Title: GalCer 18:1;O2/22:0

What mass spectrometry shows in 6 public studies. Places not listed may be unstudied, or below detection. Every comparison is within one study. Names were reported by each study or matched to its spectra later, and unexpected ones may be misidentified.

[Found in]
* brain (Mus musculus)  3 studies
* dried blood spots (Homo sapiens)  1 study
* blood serum (Homo sapiens)  1 study
* liver (Homo sapiens)  1 study
* blood plasma (Homo sapiens)  1 study
* urine (Homo sapiens)  1 study
* HEK293 cells (Homo sapiens)  1 study
* cortical neurons (Mus musculus)  1 study
* hippocampus (Mus musculus)  1 study
* isocortex (Mus musculus)  1 study

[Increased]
* GBA1 L444P variant vs wild type — human HEK293 cells — 1.5x (n=14)

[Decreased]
* diabetes vs non-diabetic controls — serum from older men — 2.2x (n=5)